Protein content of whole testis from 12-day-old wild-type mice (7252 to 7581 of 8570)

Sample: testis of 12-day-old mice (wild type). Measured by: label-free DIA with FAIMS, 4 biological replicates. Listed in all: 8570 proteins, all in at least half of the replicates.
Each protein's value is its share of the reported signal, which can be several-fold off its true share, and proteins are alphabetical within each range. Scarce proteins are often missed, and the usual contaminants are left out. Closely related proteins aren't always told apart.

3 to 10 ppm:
- 2310061I04Rik (RIKEN cDNA 2310061I04 gene) [B8JJ69]
- A2m (Alpha-2-macroglobulin-P) [Q6GQT1]
- Abca14 (ATP-binding cassette, sub-family A (ABC1), member 14) [E9Q8F8]
- Abhd13 (Protein ABHD13) [Q80UX8]
- Ablim1 (Actin-binding LIM protein 1) [Q8K4G5]
- Accs (1-aminocyclopropane-1-carboxylate synthase-like protein 1) [A2AIG8]
- Acot11 (Acyl-coenzyme A thioesterase 11) [Q8VHQ9]
- Adgra3 (Adhesion G protein-coupled receptor A3) [Q7TT36]
- Afap1 (Actin filament-associated protein 1) [Q80YS6]
- Afap1l2 (Actin filament-associated protein 1-like 2) [Q5DTU0]
- Afg1l (AFG1-like ATPase) [Q3V384]
- Agtrap (Type-1 angiotensin II receptor-associated protein) [Q9WVK0]
- Aif1 (Allograft inflammatory factor 1) [O70200]
- Aldh1a3 (Retinaldehyde dehydrogenase 3) [Q9JHW9]
- Alg13 (UDP-N-acetylglucosamine transferase subunit ALG13) [Q9D8C3]
- Anapc11 (Anaphase-promoting complex subunit 11) [Q9CPX9]
- Antkmt (Adenine nucleotide translocase lysine N-methyltransferase) [Q501J2]
- Antxr2 (Anthrax toxin receptor 2) [Q6DFX2]
- Apod (Apolipoprotein D) [P51910]
- Aptx (Aprataxin) [Q7TQC5]
- Arel1 (Apoptosis-resistant E3 ubiquitin protein ligase 1) [Q8CHG5]
- Arhgap20 (Rho GTPase-activating protein 20) [Q6IFT4]
- Arhgap42 (Rho GTPase-activating protein 42) [B2RQE8]
- Arhgef6 (Rho guanine nucleotide exchange factor 6) [Q8K4I3]
- Ark2n (Protein ARK2N) [Q8BH50]
- Armcx1 (Armadillo repeat-containing X-linked protein 1) [Q9CX83]
- Arsk (Arylsulfatase K) [Q9D2L1]
- Atn1 (Atrophin-1) [O35126]
- Atp8a1 (Phospholipid-transporting ATPase IA) [P70704]
- Aurka (Aurora kinase A) [P97477]
- B9d1 (B9 domain-containing protein 1) [Q9R1S0]
- Bahd1 (Bromo adjacent homology domain-containing 1 protein) [Q497V6]
- Bbs1 (BBSome complex member BBS1) [Q3V3N7]
- Bcl2l11 (Bcl-2-like protein 11) [O54918]
- Bcl7a (B-cell CLL/lymphoma 7 protein family member A) [Q9CXE2]
- Bend3 (BEN domain-containing protein 3) [Q6PAL0]
- Birc5 (Baculoviral IAP repeat-containing protein 5) [O70201]
- Bnc1 (Zinc finger protein basonuclin-1) [O35914]
- Brd9 (Bromodomain-containing protein 9) [Q3UQU0]
- C9orf72 (Guanine nucleotide exchange factor C9orf72 homolog) [Q6DFW0]
- Ca1 (Carbonic anhydrase 1) [P13634]
- Camk1d (Calcium/calmodulin-dependent protein kinase type 1D) [Q8BW96]
- Capn15 (Calpain-15) [Q9JLG8]
- Card19 (Caspase recruitment domain-containing protein 19) [Q9D1I2]
- Cav2 (Caveolin-2) [Q9WVC3]
- Cbx6 (Chromobox protein homolog 6) [Q9DBY5]
- Ccdc15 (Coiled-coil domain-containing protein 15) [Q8C9M2]
- Ccdc28a (Coiled-coil domain containing 28A) [Q8CEI3]
- Ccnd3 (G1/S-specific cyclin-D3) [P30282]
- Cda (Cytidine deaminase) [P56389]
- Cdca3 (Cell division cycle-associated protein 3) [Q99M54]
- Cdca5 (Sororin) [Q9CPY3]
- Cdh11 (Cadherin-11) [P55288]
- Cep250 (Centrosome-associated protein CEP250) [Q60952]
- Cep70 (Centrosomal protein of 70 kDa) [Q6IQY5]
- Cfp (Properdin) [P11680]
- Cgnl1 (Cingulin-like protein 1) [Q6AW69]
- Cib1 (Calcium and integrin-binding protein 1) [Q9Z0F4]
- Cir1 (Corepressor interacting with RBPJ 1) [Q9DA19]
- Clca3a2 (Chloride channel accessory 3A2) [Q9EQR4]
- Clock (Circadian locomoter output cycles protein kaput) [O08785]
- Cmc4 (Cx9C motif-containing protein 4) [Q61908]
- Cmip (C-Maf-inducing protein) [Q9D486]
- Cnksr3 (Connector enhancer of kinase suppressor of ras 3) [Q8BMA3]
- Coa6 (Cytochrome c oxidase assembly factor 6 homolog) [Q8BGD8]
- Colec12 (Collectin-12) [Q8K4Q8]
- Coro2b (Coronin-2B) [Q8BH44]
- Cpeb2 (Cytoplasmic polyadenylation element-binding protein 2) [Q812E0]
- Crls1 (Cardiolipin synthase (CMP-forming)) [Q80ZM8]
- Crppa (D-ribitol-5-phosphate cytidylyltransferase) [Q5RJG7]
- Daam1 (Disheveled-associated activator of morphogenesis 1) [Q8BPM0]
- Ddx25 (ATP-dependent RNA helicase DDX25) [Q9QY15]
- Dennd6a (Protein DENND6A) [Q8BH65]
- Deptor (DEP domain-containing mTOR-interacting protein) [Q570Y9]
- Dgkd (Diacylglycerol kinase delta) [E9PUQ8]
- Dgkz (Diacylglycerol kinase zeta) [Q80UP3]
- Dhh (Desert hedgehog protein) [Q61488]
- Dlg3 (Disks large homolog 3) [P70175]
- Dnaaf2 (Protein kintoun) [Q8BPI1]
- Dtx1 (E3 ubiquitin-protein ligase DTX1) [Q61010]
- Dus1l (tRNA-dihydrouridine(16/17) synthase [NAD(P)(+)]-like) [Q8C2P3]
- Dus4l (tRNA-dihydrouridine(20a/20b) synthase [NAD(P)+]-like) [Q32M08]
- Dusp16 (protein-serine/threonine phosphatase) [Q6PCP3]
- Eapp (E2F-associated phosphoprotein) [Q5BU09]
- Eepd1 (Endonuclease/exonuclease/phosphatase family domain-containing protein 1) [Q3TGW2]
- Egflam (Pikachurin) [Q4VBE4]
- Ehbp1l1 (EH domain-binding protein 1-like protein 1) [Q99MS7]
- Eif2ak3 (Eukaryotic translation initiation factor 2-alpha kinase 3) [Q9Z2B5]
- Epc1 (Enhancer of polycomb homolog 1) [Q8C9X6]
- Epc2 (Enhancer of polycomb homolog 2) [Q8C0I4]
- Ercc8 (DNA excision repair protein ERCC-8) [Q8CFD5]
- F13b (Coagulation factor XIII B chain) [Q07968]
- Fam107b (Protein FAM107B) [Q3TGF2]
- Fam151a (Protein FAM151A) [Q8QZW3]
- Fam171a1 (Family with sequence similarity 171, member A1) [A2ATK9]
- Fam193b (Protein FAM193B) [Q3U2K0]
- Fam83d (Protein FAM83D) [Q9D7I8]
- Fancg (Fanconi anemia group G protein homolog) [Q9EQR6]
- Fastk (Fas-activated serine/threonine kinase) [Q9JIX9]
- Fastkd1 (FAST kinase domain-containing protein 1, mitochondrial) [Q6DI86]
- Fbrs (Probable fibrosin-1) [Q8R089]
- Fbxl6 (F-box/LRR-repeat protein 6) [Q9QXW0]
- Fgfr3 (Fibroblast growth factor receptor 3) [Q61851]
- Figla (Factor in the germline alpha) [O55208]
- Flcn (Folliculin) [Q8QZS3]
- Foxp4 (Forkhead box protein P4) [Q9DBY0]
- Fuca2 (Plasma alpha-L-fucosidase) [Q99KR8]
- Gal3st1 (Galactosylceramide sulfotransferase) [Q9JHE4]
- Gda (Guanine deaminase) [Q9R111]
- Glb1l (Beta-galactosidase-1-like protein) [Q8VC60]
- Glrx2 (Glutaredoxin-2, mitochondrial) [Q923X4]
- Gnaz (Guanine nucleotide-binding protein G(z) subunit alpha) [O70443]
- Gorab (RAB6-interacting golgin) [Q8BRM2]
- Gpatch4 (G patch domain-containing protein 4) [Q3TFK5]
- Gpr37 (Prosaposin receptor GPR37) [Q9QY42]
- Gprc5b (G-protein coupled receptor family C group 5 member B) [Q923Z0]
- Grip1 (Glutamate receptor-interacting protein 1) [Q925T6]
- Gsdme (Gasdermin-E) [Q9Z2D3]
- Gtpbp3 (5-taurinomethyluridine-[tRNA] synthase subunit GTPB3, mitochondrial) [Q923K4]
- Hapln1 (Hyaluronan and proteoglycan link protein 1) [Q9QUP5]
- Hcls1 (Hematopoietic lineage cell-specific protein) [P49710]
- Hecw2 (E3 ubiquitin-protein ligase HECW2) [Q6I6G8]
- Helb (DNA helicase B) [Q6NVF4]
- Hmgxb4 (HMG box domain containing 4) [Q80Y32]
- Hpgds (Hematopoietic prostaglandin D synthase) [Q9JHF7]
- Hycc2 (Hyccin 2) [Q8C729]
- Ice1 (Little elongation complex subunit 1) [E9Q286]
- Ids (Iduronate 2-sulfatase) [Q08890]
- Iffo2 (Intermediate filament family orphan 2) [Q8R2V2]
- Ifrd1 (Interferon-related developmental regulator 1) [P19182]
- Ift20 (Intraflagellar transport protein 20 homolog) [Q61025]
- Ift57 (Intraflagellar transport protein 57 homolog) [Q8BXG3]
- Ift70b (Intraflagellar transport protein 70B) [Q9CY00]
- Iftap (Intraflagellar transport-associated protein) [Q9CQI4]
- Igfals (Insulin-like growth factor-binding protein complex acid labile subunit) [P70389]
- Igfbp2 (Insulin-like growth factor-binding protein 2) [P47877]
- Ighv1-78 (Immunoglobulin heavy variable 1-78) [A0A075B674]
- Iglc1 (Ig lambda-1 chain C region) [P01843]
- Ip6k2 (Inositol hexakisphosphate kinase 2) [Q80V72]
- Ipp (Actin-binding protein IPP) [P28575]
- Irag1 (Inositol 1,4,5-triphosphate receptor associated 1) [Q9WUX5]
- Irak1 (Interleukin-1 receptor-associated kinase 1) [Q62406]
- Irs2 (Insulin receptor substrate 2) [P81122]
- Itgb1bp1 (Integrin beta-1-binding protein 1) [O35671]
- Itpka (Inositol-trisphosphate 3-kinase A) [Q8R071]
- Kazn (Kazrin) [Q69ZS8]
- Kctd9 (BTB/POZ domain-containing protein KCTD9) [Q80UN1]
- Khnyn (Protein KHNYN) [Q80U38]
- Kiaa0513 (Uncharacterized protein KIAA0513) [Q8R0A7]
- Kiz (Centrosomal protein kizuna) [Q3UXL4]
- Knstrn (Small kinetochore-associated protein) [Q9D9Z1]
- L3mbtl3 (Lethal(3)malignant brain tumor-like protein 3) [Q8BLB7]
- Lacc1 (Purine nucleoside phosphorylase LACC1) [Q8BZT9]
- Llph (Protein LLP homolog) [Q9D945]
- Lpcat4 (Lysophospholipid acyltransferase LPCAT4) [Q6NVG1]
- Lpgat1 (Acyl-CoA:lysophosphatidylglycerol acyltransferase 1) [Q91YX5]
- Lrrc49 (Leucine-rich repeat-containing protein 49) [Q91YK0]
- Lvrn (Aminopeptidase Q) [Q2KHK3]
- Lyn (Tyrosine-protein kinase Lyn) [P25911]
- Lysmd1 (LysM and putative peptidoglycan-binding domain-containing protein 1) [Q9D0E3]
- Lyve1 (Lymphatic vessel endothelial hyaluronic acid receptor 1) [Q8BHC0]
- Magea3 (MAGE family member A3) [Q6T340]
- Mageb2 (MAGE family member B2) [A2AHM0]
- Magec2 (4933402E13Rik protein) [Q9D4D2]
- Magi1 (Membrane-associated guanylate kinase, WW and PDZ domain-containing protein 1) [Q6RHR9]
- Man1a1 (Mannosyl-oligosaccharide 1,2-alpha-mannosidase IA) [P45700]
- Map3k15 (Mitogen-activated protein kinase kinase kinase 15) [A2AQW0]
- Mcee (Methylmalonyl-CoA epimerase, mitochondrial) [Q9D1I5]
- Mei4 (Meiosis-specific protein MEI4) [Q8BRM6]
- Mga (MAX gene-associated protein) [A2AWL7]
- Mgat1 (Alpha-1,3-mannosyl-glycoprotein 2-beta-N-acetylglucosaminyltransferase) [P27808]
- Mgat5 (Alpha-1,6-mannosylglycoprotein 6-beta-N-acetylglucosaminyltransferase A) [Q8R4G6]
- Mib2 (E3 ubiquitin-protein ligase MIB2) [Q8R516]
- Mmachc (Cyanocobalamin reductase / alkylcobalamin dealkylase) [Q9CZD0]
- Mmrn2 (Multimerin-2) [A6H6E2]
- Mob3c (MOB kinase activator 3C) [Q8BJG4]
- Mpv17 (Mitochondrial inner membrane protein Mpv17) [P19258]
- Mt3 (Metallothionein-3) [P28184]
- Mterf2 (Transcription termination factor 2, mitochondrial) [Q8BKY8]
- Mtfp1 (Mitochondrial fission process protein 1) [Q9CRB8]
- Mto1 (5-taurinomethyluridine-[tRNA] synthase subunit MTO1, mitochondrial) [Q923Z3]
- Mvb12b (Multivesicular body subunit 12B) [Q6KAU4]
- Mxra8 (Matrix remodeling-associated protein 8) [Q9DBV4]
- Mysm1 (Deubiquitinase MYSM1) [Q69Z66]
- Nadsyn1 (Glutamine-dependent NAD(+) synthetase) [Q711T7]
- Ndel1 (Nuclear distribution protein nudE-like 1) [Q9ERR1]
- Nek6 (Serine/threonine-protein kinase Nek6) [Q9ES70]
- Nhsl1 (NHS-like protein 1) [Q8CAF4]
- Nme6 (Nucleoside diphosphate kinase 6) [O88425]
- Nol4l (Nucleolar protein 4-like) [Q6DIB4]
- Nrcam (Neuronal cell adhesion molecule) [Q810U4]
- Obi1 (ORC ubiquitin ligase 1) [Q8K2Y0]
- Oma1 (Metalloendopeptidase OMA1, mitochondrial) [Q9D8H7]
- Oscp1 (Protein OSCP1) [Q8BHW2]
- Otulinl (Inactive ubiquitin thioesterase OTULINL) [Q3TVP5]
- Oxnad1 (Oxidoreductase NAD-binding domain-containing protein 1) [Q8VE38]
- P2rx2 (P2X purinoceptor 2) [Q8K3P1]
- Pag1 (Phosphoprotein associated with glycosphingolipid-enriched microdomains 1) [Q3U1F9]
- Pak6 (Serine/threonine-protein kinase PAK 6) [Q3ULB5]
- Parp3 (Protein mono-ADP-ribosyltransferase PARP3) [Q3ULW8]
- PcgF3 (Polycomb group RING finger protein 3) [Q8BTQ0]
- Pcgf6 (Polycomb group RING finger protein 6) [Q99NA9]
- Pcnx3 (Pecanex-like protein 3) [Q8VI59]
- Pdcd7 (Programmed cell death protein 7) [Q9WTY1]
- Pdss2 (All trans-polyprenyl-diphosphate synthase PDSS2) [Q33DR3]
- Pecam1 (Platelet endothelial cell adhesion molecule) [Q08481]
- Pex26 (Peroxisome assembly protein 26) [Q8BGI5]
- Pfdn4 (Prefoldin subunit 4) [Q3UWL8]
- Phf12 (PHD finger protein 12) [Q5SPL2]
- Phlda3 (Pleckstrin homology-like domain family A member 3) [Q9WV95]
- Pi16 (Peptidase inhibitor 16) [Q9ET66]
- Pigg (GPI ethanolamine phosphate transferase 2) [D3Z3Y1]
- Pja2 (E3 ubiquitin-protein ligase Praja-2) [Q80U04]
- Pkp4 (Plakophilin-4) [Q68FH0]
- Plek (Pleckstrin) [Q9JHK5]
- Plekhh3 (Pleckstrin homology domain-containing family H member 3) [Q8VCE9]
- Pm20d2 (Xaa-Arg dipeptidase) [A3KG59]
- Polg (DNA polymerase subunit gamma-1) [P54099]
- Polrmt (DNA-directed RNA polymerase, mitochondrial) [Q8BKF1]
- Pon3 (Serum paraoxonase/lactonase 3) [Q62087]
- Ppcdc (Phosphopantothenoylcysteine decarboxylase) [Q8BZB2]
- Pramel13 (PRAME like 13) [Q9D2F1]
- Prdm9 (Histone-lysine N-methyltransferase PRDM9) [Q96EQ9]
- Prkab2 (5'-AMP-activated protein kinase subunit beta-2) [Q6PAM0]
- Proser1 (Proline and serine-rich protein 1) [Q5PRE5]
- Psen2 (Presenilin-2) [Q61144]
- Ptov1 (Prostate tumor-overexpressed gene 1 protein homolog) [Q91VU8]
- Pxk (PX domain-containing protein kinase-like protein) [Q8BX57]
- Q8BWG4 (Uncharacterized protein KIAA1755 homolog)
- Q9CWB7 (Glutaredoxin-like protein C5orf63 homolog)
- Rab11fip2 (Rab11 family-interacting protein 2) [G3XA57]
- Rab11fip4 (Rab11 family-interacting protein 4) [Q8BQP8]
- Rab30 (Ras-related protein Rab-30) [Q923S9]
- Rab3d (Ras-related protein Rab-3D) [P35276]
- Rab6b (Ras-related protein Rab-6B) [P61294]
- Rad51c (DNA repair protein RAD51 homolog 3) [Q924H5]
- Rad54l (DNA repair and recombination protein RAD54-like) [P70270]
- Rara (Retinoic acid receptor alpha) [P11416]
- Rasal1 (RasGAP-activating-like protein 1) [Q9Z268]
- Rasip1 (Ras-interacting protein 1) [Q3U0S6]
- Rbl2 (Retinoblastoma-like protein 2) [Q64700]
- Recql4 (ATP-dependent DNA helicase Q4) [Q75NR7]
- Relb (Transcription factor RelB) [Q04863]
- Retsat (All-trans-retinol 13,14-reductase) [Q64FW2]
- Rfwd3 (E3 ubiquitin-protein ligase RFWD3) [Q8CIK8]
- Rfx3 (Transcription factor RFX3) [P48381]
- Riok2 (Serine/threonine-protein kinase RIO2) [Q9CQS5]
- Rit1 (GTP-binding protein Rit1) [P70426]
- Rnase4 (Ribonuclease 4) [Q9JJH1]
- Rnf121 (E3 ubiquitin ligase Rnf121) [Q8R1Z9]
- Rnf167 (E3 ubiquitin-protein ligase RNF167) [Q91XF4]
- Rnf41 (E3 ubiquitin-protein ligase NRDP1) [Q8BH75]
- Rrad (GTP-binding protein RAD) [O88667]
- Rubcn (Run domain Beclin-1-interacting and cysteine-rich domain-containing protein) [Q80U62]
- Scmh1 (Polycomb protein SCMH1) [Q8K214]
- Senp6 (Sentrin-specific protease 6) [Q6P7W0]
- Shpk (Sedoheptulokinase) [Q9D5J6]
- Shroom2 (Protein Shroom2) [A2ALU4]
- Sirt5 (NAD-dependent protein deacylase sirtuin-5, mitochondrial) [Q8K2C6]
- Ska1 (SKA complex subunit 1) [Q9CPV1]
- Slc25a16 (Solute carrier family 25 member 16) [Q8C0K5]
- Slc25a26 (Mitochondrial S-adenosylmethionine carrier protein) [Q5U680]
- Slc26a11 (Sodium-independent sulfate anion transporter) [Q80ZD3]
- Slc30a4 (Probable proton-coupled zinc antiporter SLC30A4) [O35149]
- Slc35f6 (Solute carrier family 35 member F6) [Q8VE96]
- Slf2 (SMC5-SMC6 complex localization factor protein 2) [Q6P9P0]
- Smyd4 (Protein-lysine N-methyltransferase SMYD4) [Q8BTK5]
- Snapc1 (snRNA-activating protein complex subunit 1) [Q8K0S9]
- Snta1 (Alpha-1-syntrophin) [Q61234]
- Snx19 (Sorting nexin-19) [Q6P4T1]
- Snx29 (Sorting nexin-29) [Q9D3S3]
- Sohlh2 (Spermatogenesis- and oogenesis-specific basic helix-loop-helix-containing protein 2) [Q9D489]
- Star (Steroidogenic acute regulatory protein, mitochondrial) [P51557]
- Stat5a (Signal transducer and activator of transcription 5A) [P42230]
- Stk33 (Serine/threonine-protein kinase 33) [Q924X7]
- Stx1b (Syntaxin-1B) [P61264]
- Taf1d (TATA box-binding protein-associated factor RNA polymerase I subunit D) [Q9D4V4]
- Tafazzin (Tafazzin) [Q91WF0]
- Tatdn2 (TatD DNase domain containing 2) [B7ZNL9]
- Tbc1d20 (TBC1 domain family member 20) [Q9D9I4]
- Tbl1xr1 (F-box-like/WD repeat-containing protein TBL1XR1) [Q8BHJ5]
- Tcam1 (Cell adhesion molecule TCAM-1) [Q99NB3]
- Tcf7 (Transcription factor 7) [Q00417]
- Tcirg1 (V-type proton ATPase subunit a) [Q9JHF5]
- Tenm3 (Teneurin-3) [Q9WTS6]
- Terb1 (Telomere repeats-binding bouquet formation protein 1) [Q8C0V1]
- Tfdp2 (Transcription factor Dp-2) [Q64163]
- Thbs1 (Thrombospondin-1) [P35441]
- Tmem101 (Transmembrane protein 101) [Q91VP7]
- Tmem167b (Protein kish-B) [Q80X45]
- Tmem39b (Transmembrane protein 39B) [Q810L4]
- Tmtc4 (Protein O-mannosyl-transferase TMTC4) [Q8BG19]
- Tnni3 (Troponin I, cardiac muscle) [P48787]
- Trappc2 (Trafficking protein particle complex subunit 2) [Q9CQP2]
- Trappc6a (Trafficking protein particle complex subunit 6A) [Q78XR0]
- Trim16 (Tripartite motif-containing protein 16) [Q99PP9]
- Trim7 (E3 ubiquitin-protein ligase TRIM7) [Q923T7]
- Trmo (tRNA (adenine(37)-N6)-methyltransferase) [Q562D6]
- Tstd2 (Thiosulfate sulfurtransferase/rhodanese-like domain-containing protein 2) [Q3U269]
- Tsx (Testis-specific protein TSX) [P70675]
- Ttc28 (Tetratricopeptide repeat protein 28) [Q80XJ3]
- Ttc39b (Tetratricopeptide repeat protein 39B) [Q8BYY4]
- Ttl (Tubulin--tyrosine ligase) [P38585]
- Txnl4b (Thioredoxin-like protein 4B) [Q8BUH1]
- Tysnd1 (Peroxisomal leader peptide-processing protease) [Q9DBA6]
- Tyw3 (tRNA wybutosine-synthesizing protein 3 homolog) [Q8BSA9]
- U2af1l4 (Splicing factor U2AF 26 kDa subunit) [Q8BGJ9]
- Usp1 (Ubiquitin carboxyl-terminal hydrolase 1) [Q8BJQ2]
- Usp54 (Ubiquitin carboxyl-terminal hydrolase 54) [Q8BL06]
- Vcan (Versican core protein) [Q62059]
- Vcpkmt (Protein N-lysine methyltransferase METTL21D) [Q8C436]
- Vmp1 (Vacuole membrane protein 1) [Q99KU0]
- Wdr24 (GATOR2 complex protein WDR24) [Q8CFJ9]
- Wipf1 (WAS/WASL-interacting protein family member 1) [Q8K1I7]
- Wrap53 (Telomerase Cajal body protein 1) [Q8VC51]
- Wsb2 (WD repeat and SOCS box-containing protein 2) [O54929]
- Xdh (Xanthine dehydrogenase/oxidase) [Q00519]
- Zc3h10 (Zinc finger CCCH domain-containing protein 10) [Q8R205]
- Zc3hav1l (Zinc finger CCCH-type antiviral protein 1-like) [Q8BFR1]
- Zcchc17 (Zinc finger CCHC domain-containing protein 17) [Q9ESX4]
- Zdhhc17 (Palmitoyltransferase ZDHHC17) [Q80TN5]
- Zdhhc21 (Palmitoyltransferase ZDHHC21) [Q9D270]
- Zdhhc3 (Palmitoyltransferase ZDHHC3) [Q8R173]
- Zfp597 (Zinc finger protein 597) [E9Q6S0]
- Zfp644 (Zinc finger protein 644) [E9QA22]
- Zfp869 (Zinc finger protein 869) [Q9DC47]
- Znf22 (Zinc finger protein 22) [Q9ERU3]
- Znf280c (Zinc finger protein 280C) [Q6P3Y5]
- Znf592 (Zinc finger protein 592) [Q8BHZ4]
- Zup1 (Zinc finger-containing ubiquitin peptidase 1) [Q3T9Z9]